PF3D7_1011800, PRE-binding protein in Plasmodium falciparum

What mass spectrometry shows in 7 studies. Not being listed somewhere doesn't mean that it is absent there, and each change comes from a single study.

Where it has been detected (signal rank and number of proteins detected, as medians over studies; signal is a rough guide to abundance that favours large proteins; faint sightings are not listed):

* cultured cells — rank 58 of 3500 (3 studies, 42 to 110)
* gametocytes — rank 140 of 4300 (1 study)
* asexual blood stage (Plasmodium falciparum with Homo sapiens) — rank 210 of 5900 (1 study)
* cultured cells (Plasmodium falciparum with Homo sapiens) — rank 160 of 2500 (1 study)
* stage V gametocytes — rank 1100 of 2300 (1 study)

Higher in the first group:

* Plasmodium falciparum parasites in cultured human red blood cells, whole cell lysate | GID2 knockout vs wild type | 1.8x (n=5)

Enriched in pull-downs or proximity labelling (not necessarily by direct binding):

* streptavidin pull-downs from Plasmodium falciparum NF54 gametocytes | Md1-TurboID with biotin vs untagged wild type | 3.1x (n=3)